A0A337SKT0 – EF-hand domain-containing protein, Felis catus

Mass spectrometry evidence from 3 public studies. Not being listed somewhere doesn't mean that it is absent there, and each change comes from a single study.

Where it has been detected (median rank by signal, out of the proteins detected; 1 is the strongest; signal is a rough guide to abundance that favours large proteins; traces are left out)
• connective tissue	no. 45 of 1800 (1 study)
• adipose tissue	no. 200 of 350 (1 study)
• blood serum	no. 760 of 1600 (1 study)
• oocytes	no. 1100 of 3200 (1 study)
• skeletal muscle	no. 1100 of 2100 (1 study)